# PA14_04810 (Aldehyde dehydrogenase) in Pseudomonas aeruginosa

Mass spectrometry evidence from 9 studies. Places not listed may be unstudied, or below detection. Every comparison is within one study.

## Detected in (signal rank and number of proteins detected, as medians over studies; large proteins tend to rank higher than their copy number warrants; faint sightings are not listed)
pellicle biofilm	no. 340 of 1800 (1 study)
cultured cells	no. 1000 of 2600 (6 studies, 490 to 1600)

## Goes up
Pseudomonas aeruginosa PA14 liquid cultures; 10 h vs 1 h of growth: 1.7× (n=4)

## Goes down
Pseudomonas aeruginosa PA14 liquid cultures; 3 h vs 1 h of growth: 1.6× (n=4)

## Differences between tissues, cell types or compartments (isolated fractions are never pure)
Pseudomonas aeruginosa UCBPP-PA14 cells grown in minimal medium; polyphosphate granule-enriched pellet vs whole cell lysate: quantified only in Granule pellet (n=2)